# Bacteroides thetaiotaomicron BT_0284 – Putative peptidoglycan binding protein (LPXTG motif)

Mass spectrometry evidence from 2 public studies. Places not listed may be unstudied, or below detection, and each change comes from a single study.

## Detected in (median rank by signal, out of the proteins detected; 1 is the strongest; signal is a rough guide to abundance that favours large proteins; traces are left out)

- cultured cells [#1400 of 2200 (1 study)]

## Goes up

- Bacteroides thetaiotaomicron VPI-5482 cultures in minimal medium; egg-white protein vs yeast protein as sole carbon source: 3.2x (n=4)
- whole cells of Bacteroides thetaiotaomicron VPI-5482; rokA (glucokinase) deletion vs wild type: 1.8x (n=5)
- whole cells of Bacteroides thetaiotaomicron VPI-5482; rokA deletion in ppGpp0 background vs ppGpp0 alone: 2.1x (n=6)

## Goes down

- whole cells of Bacteroides thetaiotaomicron VPI-5482; BT1221 (G6PDH) deletion vs wild type: 2.2x (n=6)
- whole cells of Bacteroides thetaiotaomicron VPI-5482; ppGpp0 in rokA deletion vs rokA deletion alone: 1.9x (n=5)